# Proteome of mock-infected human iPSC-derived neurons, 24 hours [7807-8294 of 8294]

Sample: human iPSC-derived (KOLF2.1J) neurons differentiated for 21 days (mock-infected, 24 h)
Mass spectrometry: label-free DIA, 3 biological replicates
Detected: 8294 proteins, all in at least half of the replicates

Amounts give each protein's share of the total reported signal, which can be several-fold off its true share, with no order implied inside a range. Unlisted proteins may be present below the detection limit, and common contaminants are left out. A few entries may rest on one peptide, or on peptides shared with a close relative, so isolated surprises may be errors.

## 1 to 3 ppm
gene name,protein id,name
ABHD2,P08910,Monoacylglycerol lipase ABHD2
ABRAXAS1,Q6UWZ7,BRCA1-A complex subunit Abraxas 1
AMER3,Q8N944,APC membrane recruitment protein 3
AMIGO2,Q86SJ2,Amphoterin-induced protein 2
AMPD3,Q01432,AMP deaminase 3
ANKRD11,Q6UB99,Ankyrin repeat domain-containing protein 11
ANKRD13C,Q8N6S4,Ankyrin repeat domain-containing protein 13C
ARSD,P51689,Arylsulfatase D
ATF6B,Q99941,Cyclic AMP-dependent transcription factor ATF-6 beta
ATG4C,Q96DT6,Cysteine protease ATG4C
ATG4D,Q86TL0,Cysteine protease ATG4D
BBS4,Q96RK4,BBSome complex member BBS4
BCL2,P10415,Apoptosis regulator Bcl-2
BET1L,Q9NYM9,BET1-like protein
BUD23,O43709,18S rRNA (guanine-N(7))-methyltransferase
C17orf100,A8MU93,Uncharacterized protein C17orf100
C1orf174,Q8IYL3,UPF0688 protein C1orf174
CABLES1,Q8TDN4,CDK5 and ABL1 enzyme substrate 1
CACNA1A,O00555,Voltage-dependent P/Q-type calcium channel subunit alpha-1A
CASC3,O15234,Protein CASC3
CCNDBP1,O95273,Cyclin-D1-binding protein 1
CDAN1,Q8IWY9,Codanin-1
CDC42SE2,Q9NRR3,CDC42 small effector protein 2
CEP250,Q9BV73,Centrosome-associated protein CEP250
CEP78,Q5JTW2,Centrosomal protein of 78 kDa
CIDEC,Q96AQ7,Lipid transferase CIDEC
CILP2,Q8IUL8,Cartilage intermediate layer protein 2
COL4A2,P08572,Collagen alpha-2(IV) chain
COX14,Q96I36,Cytochrome c oxidase assembly protein COX14
CSMD2,Q7Z408,CUB and sushi domain-containing protein 2
CWF19L2,Q2TBE0,CWF19-like protein 2
DALRD3,Q5D0E6,DALR anticodon-binding domain-containing protein 3
DHDDS,Q86SQ9,Dehydrodolichyl diphosphate synthase complex subunit DHDDS
DHX33,Q9H6R0,ATP-dependent RNA helicase DHX33
DLGAP1,O14490,Disks large-associated protein 1
DNAJC12,Q9UKB3,DnaJ homolog subfamily C member 12
DNAL4,O96015,Dynein axonemal light chain 4
DYNLT2B,Q8WW35,Dynein light chain Tctex-type protein 2B
DYRK2,Q92630,Dual specificity tyrosine-phosphorylation-regulated kinase 2
EEPD1,Q7L9B9,Endonuclease/exonuclease/phosphatase family domain-containing protein 1
ELP6,Q0PNE2,Elongator complex protein 6
FAM110A,Q9BQ89,Protein FAM110A
FBXO11,Q86XK2,F-box only protein 11
FCHO1,O14526,F-BAR domain only protein 1
FGF18,O76093,Fibroblast growth factor 18
FRMPD1,Q5SYB0,FERM and PDZ domain-containing protein 1
FRS2/FRS3,Q8WU20,Fibroblast growth factor receptor substrate 2
GID4,Q8IVV7,Glucose-induced degradation protein 4 homolog
GLCE,O94923,D-glucuronyl C5-epimerase
HAPSTR1,Q14CZ0,HUWE1-associated protein modifying stress responses 1
HBEGF,Q99075,Proheparin-binding EGF-like growth factor
IFNAR1,P17181,Interferon alpha/beta receptor 1
IFT88,Q13099,Intraflagellar transport protein 88 homolog
IKZF4,Q9H2S9,Zinc finger protein Eos
ING5,Q8WYH8,Inhibitor of growth protein 5
ITGA1,P56199,Integrin alpha-1
JMJD1C,Q15652,Probable JmjC domain-containing histone demethylation protein 2C
JRKL,Q9Y4A0,Jerky protein homolog-like
KBTBD8,Q8NFY9,Kelch repeat and BTB domain-containing protein 8
KCTD13,Q8WZ19,BTB/POZ domain-containing adapter for CUL3-mediated RhoA degradation protein 1
KCTD17,Q8N5Z5,BTB/POZ domain-containing protein KCTD17
KIFC2,Q96AC6,Kinesin-like protein KIFC2
KLHL24,Q6TFL4,Kelch-like protein 24
LENG9,Q96B70,Leukocyte receptor cluster member 9
LHFPL4,Q7Z7J7,LHFPL tetraspan subfamily member 4 protein
LIMD1,Q9UGP4,LIM domain-containing protein 1
MEX3C,Q5U5Q3,RNA-binding E3 ubiquitin-protein ligase MEX3C
MYT1L,Q9UL68,Myelin transcription factor 1-like protein
NCAPH,Q15003,Condensin complex subunit 2
NCOA1,Q15788,Nuclear receptor coactivator 1
NID1,P14543,Nidogen-1
NLRC3,Q7RTR2,NLR family CARD domain-containing protein 3
NOL4,O94818,Nucleolar protein 4
NOL8,Q76FK4,Nucleolar protein 8
NPTXR,O95502,Neuronal pentraxin receptor
PCNX1,Q96RV3,Pecanex-like protein 1
PHC1,P78364,Polyhomeotic-like protein 1
PHC3,Q8NDX5,Polyhomeotic-like protein 3
PHLPP2,Q6ZVD8,PH domain leucine-rich repeat-containing protein phosphatase 2
PIGZ,Q86VD9,"GPI alpha-1,2-mannosyltransferase 4"
PIK3CG,P48736,"Phosphatidylinositol 4,5-bisphosphate 3-kinase catalytic subunit gamma isoform"
PLD2,O14939,Phospholipase D2
PLEKHF2,Q9H8W4,Pleckstrin homology domain-containing family F member 2
PLK1,P53350,Serine/threonine-protein kinase PLK1
PMS2P11,Q13670,Putative postmeiotic segregation increased 2-like protein 11
PNMA6A,P0CW24,Paraneoplastic antigen-like protein 6A
POLR2M,P0CAP2,DNA-directed RNA polymerase II subunit GRINL1A
PRR14L,Q5THK1,Protein PRR14L
PRTG,Q2VWP7,Protogenin
PTK2B,Q14289,Protein-tyrosine kinase 2-beta
RANBP10,Q6VN20,Ran-binding protein 10
RENBP,P51606,N-acylglucosamine 2-epimerase
REXO4,Q9GZR2,RNA exonuclease 4
RFXAP,O00287,Regulatory factor X-associated protein
RGPD2/RGPD1,P0DJD1,RANBP2-like and GRIP domain-containing protein 2
RMI1,Q9H9A7,RecQ-mediated genome instability protein 1
RNPC3,Q96LT9,RNA-binding region-containing protein 3
RRP36,Q96EU6,Ribosomal RNA processing protein 36 homolog
SCAF11,Q99590,Protein SCAF11
SENP1,Q9P0U3,Sentrin-specific protease 1
SETD1B,Q9UPS6,Histone-lysine N-methyltransferase SETD1B
SLC26A11,Q86WA9,Sodium-independent sulfate anion transporter
SLC38A9,Q8NBW4,Neutral amino acid transporter 9
SLC7A6OS,Q96CW6,Probable RNA polymerase II nuclear localization protein SLC7A6OS
SNAPIN,O95295,SNARE-associated protein Snapin
SOCS2,O14508,Suppressor of cytokine signaling 2
SORL1,Q92673,Sortilin-related receptor
SPINDOC,Q9BUA3,Spindlin interactor and repressor of chromatin-binding protein
TAGLN,Q01995,Transgelin
TANGO2,Q6ICL3,Transport and Golgi organization protein 2 homolog
TBC1D30,Q9Y2I9,TBC1 domain family member 30
TBCCD1,Q9NVR7,TBCC domain-containing protein 1
TDRP,Q86YL5,Testis development-related protein
TEPSIN,Q96N21,AP-4 complex accessory subunit Tepsin
THAP9,Q9H5L6,DNA transposase THAP9
THSD4,Q6ZMP0,Thrombospondin type-1 domain-containing protein 4
TLCD1,Q96CP7,TLC domain-containing protein 1
TMEM39B,Q9GZU3,Transmembrane protein 39B
TMEM59,Q9BXS4,Transmembrane protein 59
TRIM16/TRIM16L,O95361,Tripartite motif-containing protein 16
TRIM5,Q9C035,Tripartite motif-containing protein 5
TRIP10,Q15642,Cdc42-interacting protein 4
TRO,Q12816,Trophinin
WSCD1,Q658N2,Sialate:O-sulfotransferase 1
ZBED4,O75132,Zinc finger BED domain-containing protein 4
ZBTB21,Q9ULJ3,Zinc finger and BTB domain-containing protein 21
ZBTB40,Q9NUA8,Zinc finger and BTB domain-containing protein 40
ZBTB47/ZNF652,Q9UFB7,Zinc finger and BTB domain-containing protein 47
ZCCHC12,Q6PEW1,Zinc finger CCHC domain-containing protein 12
ZDHHC15,Q96MV8,Palmitoyltransferase ZDHHC15
ZEB1,P37275,Zinc finger E-box-binding homeobox 1
ZFAND3,Q9H8U3,AN1-type zinc finger protein 3
ZNF134,P52741,Zinc finger protein 134
ZNF254,O75437,Zinc finger protein 254
ZNF382/ZNF567,Q96SR6,Zinc finger protein 382
ZNF704,Q6ZNC4,Zinc finger protein 704
ZNF711,Q9Y462,Zinc finger protein 711
ZNF740,Q8NDX6,Zinc finger protein 740
ZNHIT6,Q9NWK9,Box C/D snoRNA protein 1
ZRSR2P1/ZRSR2,Q15695,U2 small nuclear ribonucleoprotein auxiliary factor 35 kDa subunit-related protein 1
ZZZ3,Q8IYH5,ZZ-type zinc finger-containing protein 3

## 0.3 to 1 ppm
gene,accession,name
ABCD4,O14678,Lysosomal cobalamin transporter ABCD4
ABHD8,Q96I13,Protein ABHD8
ACD,Q96AP0,Adrenocortical dysplasia protein homolog
ACP6,Q9NPH0,Lysophosphatidic acid phosphatase type 6
ADA,P00813,Adenosine deaminase
ADAMTS10,Q9H324,A disintegrin and metalloproteinase with thrombospondin motifs 10
ADAMTS5,Q9UNA0,A disintegrin and metalloproteinase with thrombospondin motifs 5
ADAT1,Q9BUB4,tRNA-specific adenosine deaminase 1
ADAT3,Q96EY9,Probable inactive tRNA-specific adenosine deaminase-like protein 3
ADGRA3,Q8IWK6,Adhesion G protein-coupled receptor A3
AFF3,P51826,AF4/FMR2 family member 3
AGGF1,Q8N302,Angiogenic factor with G patch and FHA domains 1
AHI1,Q8N157,Jouberin
AMER1,Q5JTC6,APC membrane recruitment protein 1
ANAPC11,Q9NYG5,Anaphase-promoting complex subunit 11
ANTKMT,Q9BQD7,Adenine nucleotide translocase lysine N-methyltransferase
AOX1,Q06278,Aldehyde oxidase
ASAP3,Q8TDY4,"Arf-GAP with SH3 domain, ANK repeat and PH domain-containing protein 3"
ATN1,P54259,Atrophin-1
ATP6V1B1,P15313,"V-type proton ATPase subunit B, kidney isoform"
ATP9B,O43861,Probable phospholipid-transporting ATPase IIB
ATXN1L,P0C7T5,Ataxin-1-like
ATXN7L3,Q14CW9,Ataxin-7-like protein 3
B4GALT2,O60909,"Beta-1,4-galactosyltransferase 2"
BAG3,O95817,BAG family molecular chaperone regulator 3
BICRA,Q9NZM4,BRD4-interacting chromatin-remodeling complex-associated protein
BLOC1S3,Q6QNY0,Biogenesis of lysosome-related organelles complex 1 subunit 3
BOLA1,Q9Y3E2,BolA-like protein 1
C1GALT1,Q9NS00,Glycoprotein-N-acetylgalactosamine 3-beta-galactosyltransferase 1
C1orf52,Q8N6N3,UPF0690 protein C1orf52
CACNA1D/CACNA1F/CACNA1S/…,Q01668,Voltage-dependent L-type calcium channel subunit alpha-1D
CBLN4,Q9NTU7,Cerebellin-4
CCDC149,Q6ZUS6,Coiled-coil domain-containing protein 149
CCDC82,Q8N4S0,Coiled-coil domain-containing protein 82
CCDC85C,A6NKD9,Coiled-coil domain-containing protein 85C
CCDC91,Q7Z6B0,Coiled-coil domain-containing protein 91
CDC42EP2,O14613,Cdc42 effector protein 2
CDK5R1,Q15078,Cyclin-dependent kinase 5 activator 1
CDK5RAP2,Q96SN8,CDK5 regulatory subunit-associated protein 2
CDKN2AIPNL,Q96HQ2,CDKN2AIP N-terminal-like protein
CDS1,Q92903,Phosphatidate cytidylyltransferase 1
CDYL,Q9Y232,Chromodomain Y-like protein
CEP290,O15078,Centrosomal protein of 290 kDa
CEP68,Q76N32,Centrosomal protein of 68 kDa
CEP85L,Q5SZL2,Centrosomal protein of 85 kDa-like
CHTF8,P0CG13,Chromosome transmission fidelity protein 8 homolog
CIBAR1,A1XBS5,CBY1-interacting BAR domain-containing protein 1
CIR1,Q86X95,Corepressor interacting with RBPJ 1
CISD3,P0C7P0,"CDGSH iron-sulfur domain-containing protein 3, mitochondrial"
CLK4,Q9HAZ1,Dual specificity protein kinase CLK4
CP,P00450,Ceruloplasmin
CRAMP1,Q96RY5,Protein cramped-like
CRLF2,Q9HC73,Cytokine receptor-like factor 2
CSGALNACT2,Q8N6G5,Chondroitin sulfate N-acetylgalactosaminyltransferase 2
CSRNP2,Q9H175,Cysteine/serine-rich nuclear protein 2
CSRNP3,Q8WYN3,Cysteine/serine-rich nuclear protein 3
CUEDC2,Q9H467,CUE domain-containing protein 2
CXXC4,Q9H2H0,CXXC-type zinc finger protein 4
CYP4V2,Q6ZWL3,Cytochrome P450 4V2
DCBLD1,Q8N8Z6,"Discoidin, CUB and LCCL domain-containing protein 1"
DIXDC1,Q155Q3,Dixin
DLGAP5,Q15398,Disks large-associated protein 5
DNAJA4,Q8WW22,DnaJ homolog subfamily A member 4
DNAJC18,Q9H819,DnaJ homolog subfamily C member 18
DNAJC25,Q9H1X3,DnaJ homolog subfamily C member 25
DPH7,Q9BTV6,Diphthine methyltransferase
E2F3,O00716,Transcription factor E2F3
E2F4,Q16254,Transcription factor E2F4
E2F6,O75461,Transcription factor E2F6
EAF1,Q96JC9,ELL-associated factor 1
ELF2,Q15723,ETS-related transcription factor Elf-2
EOGT,Q5NDL2,EGF domain-specific O-linked N-acetylglucosamine transferase
EPS8,Q12929,Epidermal growth factor receptor kinase substrate 8
ETV6,P41212,Transcription factor ETV6
EVI5,O60447,Ecotropic viral integration site 5 protein homolog
FAHD2B,Q6P2I3,"Oxaloacetate tautomerase FAHD2B, mitochondrial"
FAM193B,Q96PV7,Protein FAM193B
FBH1,Q8NFZ0,F-box DNA helicase 1
FEM1A,Q9BSK4,Protein fem-1 homolog A
FHL2,Q14192,Four and a half LIM domains protein 2
FOXJ3,Q9UPW0,Forkhead box protein J3
FPGS,Q05932,"Folylpolyglutamate synthase, mitochondrial"
FRMPD3,Q5JV73,FERM and PDZ domain-containing protein 3
FSTL1,Q12841,Follistatin-related protein 1
FZR1,Q9UM11,Fizzy-related protein homolog
GAB1,Q13480,GRB2-associated-binding protein 1
GGNBP2,Q9H3C7,Gametogenetin-binding protein 2
GLYCTK,Q8IVS8,Glycerate kinase
GNG7,O60262,Guanine nucleotide-binding protein G(I)/G(S)/G(O) subunit gamma-7
GPATCH2,Q9NW75,G patch domain-containing protein 2
GPATCH2L,Q9NWQ4,G patch domain-containing protein 2-like
GPBP1L1,Q9HC44,Vasculin-like protein 1
GPC3,P51654,Glypican-3
GPLD1,P80108,Phosphatidylinositol-glycan-specific phospholipase D
GPRASP3,Q6PI77,G protein-coupled receptor associated sorting protein 3
GSTM4,Q03013,Glutathione S-transferase Mu 4
GZF1,Q9H116,GDNF-inducible zinc finger protein 1
H1-2,P16403,Histone H1.2
HAGHL,Q6PII5,Hydroxyacylglutathione hydrolase-like protein
HAUS4,Q9H6D7,HAUS augmin-like complex subunit 4
HEATR5A,Q86XA9,HEAT repeat-containing protein 5A
HEXIM2,Q96MH2,Protein HEXIM2
HIVEP2,P31629,Transcription factor HIVEP2
HMGN3,Q15651,High mobility group nucleosome-binding domain-containing protein 3
HOOK2,Q96ED9,Protein Hook homolog 2
HOXB5,P09067,Homeobox protein Hox-B5
IBTK,Q9P2D0,Inhibitor of Bruton tyrosine kinase
ICAM5,Q9UMF0,Intercellular adhesion molecule 5
IFT22,Q9H7X7,Intraflagellar transport protein 22 homolog
IFT46,Q9NQC8,Intraflagellar transport protein 46 homolog
INTS12,Q96CB8,Integrator complex subunit 12
INVS,Q9Y283,Inversin
IRS1,P35568,Insulin receptor substrate 1
JAG1,P78504,Protein jagged-1
JARID2,Q92833,Protein Jumonji
KANSL1,Q7Z3B3,KAT8 regulatory NSL complex subunit 1
KANSL2,Q9H9L4,KAT8 regulatory NSL complex subunit 2
KANSL3,Q9P2N6,KAT8 regulatory NSL complex subunit 3
KCNT1,Q5JUK3,Potassium channel subfamily T member 1
KIAA0232,Q92628,Uncharacterized protein KIAA0232
KIFC3,Q9BVG8,Kinesin-like protein KIFC3
KLF2/KLF4/KLF6/…,Q9Y5W3,Krueppel-like factor 2
KLHL17,Q6TDP4,Kelch-like protein 17
KLHL35,Q6PF15,Kelch-like protein 35
LACC1,Q8IV20,Purine nucleoside phosphorylase LACC1
LGALS1,P09382,Galectin-1
LIN54,Q6MZP7,Protein lin-54 homolog
LIN9,Q5TKA1,Protein lin-9 homolog
LNX2,Q8N448,Ligand of Numb protein X 2
LPIN3,Q9BQK8,Phosphatidate phosphatase LPIN3
LRP12,Q9Y561,Low-density lipoprotein receptor-related protein 12
LRRC42,Q9Y546,Leucine-rich repeat-containing protein 42
LRRC58,Q96CX6,Leucine-rich repeat-containing protein 58
MAN1C1,Q9NR34,"Mannosyl-oligosaccharide 1,2-alpha-mannosidase IC"
MAP3K1,Q13233,Mitogen-activated protein kinase kinase kinase 1
MARCHF1,Q8TCQ1,E3 ubiquitin-protein ligase MARCHF1
MARVELD1,Q9BSK0,MARVEL domain-containing protein 1
MATCAP2,Q8NCT3,Putative tyrosine carboxypeptidase MATCAP2
MCFD2,Q8NI22,Multiple coagulation factor deficiency protein 2
MCL1,Q07820,Induced myeloid leukemia cell differentiation protein Mcl-1
MDGA2,Q7Z553,MAM domain-containing glycosylphosphatidylinositol anchor protein 2
MED11,Q9P086,Mediator of RNA polymerase II transcription subunit 11
MED31,Q9Y3C7,Mediator of RNA polymerase II transcription subunit 31
MEGF9,Q9H1U4,Multiple epidermal growth factor-like domains protein 9
MFAP2,P55001,Microfibrillar-associated protein 2
MID2,Q9UJV3,Probable E3 ubiquitin-protein ligase MID2
MIER3,Q7Z3K6,Mesoderm induction early response protein 3
MOB3C,Q70IA8,MOB kinase activator 3C
MT1G/MT2A/MT1X/…,P13640,Metallothionein-1G
MTERF1,Q99551,"Transcription termination factor 1, mitochondrial"
MTG2,Q9H4K7,Mitochondrial ribosome-associated GTPase 2
NAALAD2,Q9Y3Q0,N-acetylated-alpha-linked acidic dipeptidase 2
NAP1L2,Q9ULW6,Nucleosome assembly protein 1-like 2
NAP1L3,Q99457,Nucleosome assembly protein 1-like 3
NAT8L,Q8N9F0,N-acetylaspartate synthetase
NBEAL2,Q6ZNJ1,Neurobeachin-like protein 2
NCOA3,Q9Y6Q9,Nuclear receptor coactivator 3
NCOA4,Q13772,Nuclear receptor coactivator 4
NDC80,O14777,Kinetochore protein NDC80 homolog
NEPRO,Q6NW34,Nucleolus and neural progenitor protein
NFKBIB,Q15653,NF-kappa-B inhibitor beta
NIPA2,Q8N8Q9,Magnesium transporter NIPA2
NOL3,O60936,Nucleolar protein 3
NPM2,Q86SE8,Nucleoplasmin-2
NR2C1,P13056,Nuclear receptor subfamily 2 group C member 1
NT5M,Q9NPB1,"5'(3')-deoxyribonucleotidase, mitochondrial"
NTNG1,Q9Y2I2,Netrin-G1
NUFIP1,Q9UHK0,FMR1-interacting protein NUFIP1
OGFOD2,Q6N063,2-oxoglutarate and iron-dependent oxygenase domain-containing protein 2
ONECUT1,Q9UBC0,Hepatocyte nuclear factor 6
OPLAH,O14841,5-oxoprolinase
PABPC1L2A,Q5JQF8,Polyadenylate-binding protein 1-like 2
PAQR7,Q86WK9,Membrane progestin receptor alpha
PCGF3,Q3KNV8,Polycomb group RING finger protein 3
PHF21B,Q96EK2,PHD finger protein 21B
PHLPP1,O60346,PH domain leucine-rich repeat-containing protein phosphatase 1
PIBF1,Q8WXW3,Progesterone-induced-blocking factor 1
PIK3AP1,Q6ZUJ8,Phosphoinositide 3-kinase adapter protein 1
PLA2G4C,Q9UP65,Cytosolic phospholipase A2 gamma
PLEK,P08567,Pleckstrin
PLEKHM3,Q6ZWE6,Pleckstrin homology domain-containing family M member 3
PLS1,Q14651,Plastin-1
PNCK,Q6P2M8,Calcium/calmodulin-dependent protein kinase type 1B
POC5,Q8NA72,Centrosomal protein POC5
POLR3H,Q9Y535,DNA-directed RNA polymerase III subunit RPC8
POM121,Q96HA1,Nuclear envelope pore membrane protein POM 121
PPIC,P45877,Peptidyl-prolyl cis-trans isomerase C
PPP2R5A,Q15172,Serine/threonine-protein phosphatase 2A 56 kDa regulatory subunit alpha isoform
PRDM14,Q9GZV8,PR domain zinc finger protein 14
PRDM15,P57071,PR domain zinc finger protein 15
PROM1,O43490,Prominin-1
PRR5,P85299,Proline-rich protein 5
QSER1,Q2KHR3,Glutamine and serine-rich protein 1
RAB26,Q9ULW5,Ras-related protein Rab-26
RAI2,Q9Y5P3,Retinoic acid-induced protein 2
RAPGEFL1,Q9UHV5,Rap guanine nucleotide exchange factor-like 1
RASGRF2,O14827,Ras-specific guanine nucleotide-releasing factor 2
RASSF7,Q02833,Ras association domain-containing protein 7
RBIS,Q8N0T1,Ribosomal biogenesis factor
RELT,Q969Z4,Tumor necrosis factor receptor superfamily member 19L
RHOBTB1/RHOBTB2,O94844,Rho-related BTB domain-containing protein 1
RIPK2,O43353,Receptor-interacting serine/threonine-protein kinase 2
RLIM,Q9NVW2,E3 ubiquitin-protein ligase RLIM
RMDN2,Q96LZ7,Regulator of microtubule dynamics protein 2
RNASEH1,O60930,Ribonuclease H1
RNF168,Q8IYW5,E3 ubiquitin-protein ligase RNF168
RNF169,Q8NCN4,E3 ubiquitin-protein ligase RNF169
RNF4,P78317,E3 ubiquitin-protein ligase RNF4
RNLS,Q5VYX0,Renalase
RYR2,Q92736,Ryanodine receptor 2
S1PR2,O95136,Sphingosine 1-phosphate receptor 2
SALL3/SALL1,Q9BXA9,Sal-like protein 3
SAMD10,Q9BYL1,Sterile alpha motif domain-containing protein 10
SCAMP2,O15127,Secretory carrier-associated membrane protein 2
SECISBP2,Q96T21,Selenocysteine insertion sequence-binding protein 2
SENP5,Q96HI0,Sentrin-specific protease 5
SERF2,P84101,Small EDRK-rich factor 2
SESN3,P58005,Sestrin-3
SETD5,Q9C0A6,Histone-lysine N-methyltransferase SETD5
SETD6,Q8TBK2,N-lysine methyltransferase SETD6
SGCD,Q92629,Delta-sarcoglycan
SH2D5,Q6ZV89,SH2 domain-containing protein 5
SH3BP5,O60239,SH3 domain-binding protein 5
SHARPIN,Q9H0F6,Sharpin
SHISA4,Q96DD7,Protein shisa-4
SIMC1,Q8NDZ2,SUMO-interacting motif-containing protein 1
SLBP,Q14493,Histone RNA hairpin-binding protein
SLC10A4,Q96EP9,Sodium/bile acid cotransporter 4
SLC19A2,O60779,Thiamine transporter 1
SLC19A3,Q9BZV2,Thiamine transporter 2
SLC25A35,Q3KQZ1,Solute carrier family 25 member 35
SLC35E3,Q7Z769,Solute carrier family 35 member E3
SLC41A2,Q96JW4,Solute carrier family 41 member 2
SLC6A11,P48066,Sodium- and chloride-dependent GABA transporter 3
SLC7A8,Q9UHI5,Large neutral amino acids transporter small subunit 2
SLITRK5,O94991,SLIT and NTRK-like protein 5
SMIM10/SMIM10L2B/SMIM10L2A,Q96HG1,Small integral membrane protein 10
SMIM13,P0DJ93,Small integral membrane protein 13
SNAPC3,Q92966,snRNA-activating protein complex subunit 3
SNX10,Q9Y5X0,Sorting nexin-10
SNX32,Q86XE0,Sorting nexin-32
SP4,Q02446,Transcription factor Sp4
SPICE1,Q8N0Z3,Spindle and centriole-associated protein 1
SPRED1,Q7Z699,"Sprouty-related, EVH1 domain-containing protein 1"
SPSB4,Q96A44,SPRY domain-containing SOCS box protein 4
SRA1,Q9HD15,Steroid receptor RNA activator 1
SRD5A1,P18405,3-oxo-5-alpha-steroid 4-dehydrogenase 1
SRD5A3,Q9H8P0,Polyprenal reductase
SRFBP1,Q8NEF9,Serum response factor-binding protein 1
SRPX,P78539,Sushi repeat-containing protein SRPX
SSBP4,Q9BWG4,Single-stranded DNA-binding protein 4
ST3GAL3,Q11203,"CMP-N-acetylneuraminate-beta-1,4-galactoside alpha-2,3-sialyltransferase"
ST6GALNAC5,Q9BVH7,"Alpha-N-acetylgalactosaminide alpha-2,6-sialyltransferase 5"
STARD4,Q96DR4,StAR-related lipid transfer protein 4
STBD1,O95210,Starch-binding domain-containing protein 1
STK16,O75716,Serine/threonine-protein kinase 16
SUPT7L,O94864,STAGA complex 65 subunit gamma
SYNE3,Q6ZMZ3,Nesprin-3
SYT9,Q86SS6,Synaptotagmin-9
TENT2,Q6PIY7,Poly(A) RNA polymerase GLD2
TH,P07101,Tyrosine 3-monooxygenase
TIMM17A,Q99595,Mitochondrial import inner membrane translocase subunit Tim17-A
TM7SF3,Q9NS93,Transmembrane 7 superfamily member 3
TMCO6,Q96DC7,Transmembrane and coiled-coil domain-containing protein 6
TMEM134,Q9H6X4,Transmembrane protein 134
TMEM14B/TMEM14DP,Q9NUH8,Transmembrane protein 14B
TMEM175,Q9BSA9,Endosomal/lysosomal proton channel TMEM175
TMEM219,Q86XT9,Insulin-like growth factor-binding protein 3 receptor
TMEM237,Q96Q45,Transmembrane protein 237
TMTC2,Q8N394,Protein O-mannosyl-transferase TMTC2
TNRC6A,Q8NDV7,Trinucleotide repeat-containing gene 6A protein
TOR1AIP2,Q9H496,"Torsin-1A-interacting protein 2, isoform IFRG15"
TP53INP2,Q8IXH6,Tumor protein p53-inducible nuclear protein 2
TRDMT1,O14717,tRNA (cytosine(38)-C(5))-methyltransferase
TRIM39,Q9HCM9,E3 ubiquitin-protein ligase TRIM39
TRIM41,Q8WV44,E3 ubiquitin-protein ligase TRIM41
TRMT10A,Q8TBZ6,tRNA methyltransferase 10 homolog A
TRMT2B,Q96GJ1,tRNA (uracil-5-)-methyltransferase homolog B
TRNAU1AP,Q9NX07,tRNA selenocysteine 1-associated protein 1
TSEN2,Q8NCE0,tRNA-splicing endonuclease subunit Sen2
TTC12,Q9H892,Tetratricopeptide repeat protein 12
TUBE1,Q9UJT0,Tubulin epsilon chain
TUBGCP5,Q96RT8,Gamma-tubulin complex component 5
TYW3,Q6IPR3,tRNA wybutosine-synthesizing protein 3 homolog
UBXN8,O00124,UBX domain-containing protein 8
UIMC1,Q96RL1,BRCA1-A complex subunit RAP80
UNC79,Q9P2D8,Protein unc-79 homolog
UVSSA,Q2YD98,UV-stimulated scaffold protein A
VRK3,Q8IV63,Serine/threonine-protein kinase VRK3
VSTM2A,Q8TAG5,V-set and transmembrane domain-containing protein 2A
WTIP,A6NIX2,Wilms tumor protein 1-interacting protein
YBX3,P16989,Y-box-binding protein 3
ZBTB11,O95625,Zinc finger and BTB domain-containing protein 11
ZBTB22,O15209,Zinc finger and BTB domain-containing protein 22
ZBTB38,Q8NAP3,Zinc finger and BTB domain-containing protein 38
ZC3H3,Q8IXZ2,Zinc finger CCCH domain-containing protein 3
ZDHHC8,Q9ULC8,Palmitoyltransferase ZDHHC8
ZFHX3,Q15911,Zinc finger homeobox protein 3
ZFP1/ZNF248/ZNF140,Q6P2D0,Zinc finger protein 1 homolog
ZFP90/ZNF436,Q8TF47,Zinc finger protein 90 homolog
ZHX3,Q9H4I2,Zinc fingers and homeoboxes protein 3
ZNF131,P52739,Zinc finger protein 131
ZNF146,Q15072,Zinc finger protein OZF
ZNF197,O14709,Zinc finger protein 197
ZNF234/ZNF225/ZNF226/…,Q14588,Zinc finger protein 234
ZNF235/ZNF697,Q14590,Zinc finger protein 235
ZNF260,Q3ZCT1,Zinc finger protein 260
ZNF286A/ZNF286B,Q9HBT8,Zinc finger protein 286A
ZNF3,P17036,Zinc finger protein 3
ZNF33A,Q06730,Zinc finger protein 33A
ZNF385A,Q96PM9,Zinc finger protein 385A
ZNF417/ZNF776/ZNF418/…,Q8TAU3,Zinc finger protein 417
ZNF432,O94892,Zinc finger protein 432
ZNF436,Q9C0F3,Zinc finger protein 436
ZNF467,Q7Z7K2,Zinc finger protein 467
ZNF516,Q92618,Zinc finger protein 516
ZNF521,Q96K83,Zinc finger protein 521
ZNF540,Q8NDQ6,Zinc finger protein 540
ZNF570/ZNF571/ZNF620/…,Q96NI8,Zinc finger protein 570
ZNF616,Q08AN1,Zinc finger protein 616
ZNF649,Q9BS31,Zinc finger protein 649
ZNF658B/ZNF329/ZNF658/…,Q4V348,Zinc finger protein 658B
ZNF696,Q9H7X3,Zinc finger protein 696
ZNF71,Q9NQZ8,Endothelial zinc finger protein induced by tumor necrosis factor alpha
ZNF773/ZNF419,Q6PK81,Zinc finger protein 773
ZNF778/ZNF121/ZNF354B,Q96MU6,Zinc finger protein 778
ZNF782/ZSCAN29,Q6ZMW2,Zinc finger protein 782
ZNF827,Q17R98,Zinc finger protein 827
ZNF84/ZNF674/ZNF157/…,P51523,Zinc finger protein 84
ZNHIT3,Q15649,Zinc finger HIT domain-containing protein 3
ZSCAN2,Q7Z7L9,Zinc finger and SCAN domain-containing protein 2
ZSCAN21,Q9Y5A6,Zinc finger and SCAN domain-containing protein 21
ZSWIM3,Q96MP5,Zinc finger SWIM domain-containing protein 3

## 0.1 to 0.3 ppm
symbol,accession,protein
BTBD7,Q9P203,BTB/POZ domain-containing protein 7
DTX1,Q86Y01,E3 ubiquitin-protein ligase DTX1
ERF,P50548,ETS domain-containing transcription factor ERF
FBXL7,Q9UJT9,F-box/LRR-repeat protein 7
FUT9,Q9Y231,4-galactosyl-N-acetylglucosaminide 3-alpha-L-fucosyltransferase 9
GTF3A,Q92664,Transcription factor IIIA
MAGEL2,Q9UJ55,MAGE-like protein 2
PHACTR2,O75167,Phosphatase and actin regulator 2
SLX4,Q8IY92,Structure-specific endonuclease subunit SLX4
ZNF385D,Q9H6B1,Zinc finger protein 385D
ZNF606/ZNF25,Q8WXB4,Zinc finger protein 606
ZSCAN5DP,P0CG00,Putative zinc finger and SCAN domain-containing protein 5D

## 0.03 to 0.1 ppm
symbol,protein id,description
NKD2,Q969F2,Protein naked cuticle homolog 2
ZNF558,Q96NG5,Zinc finger protein 558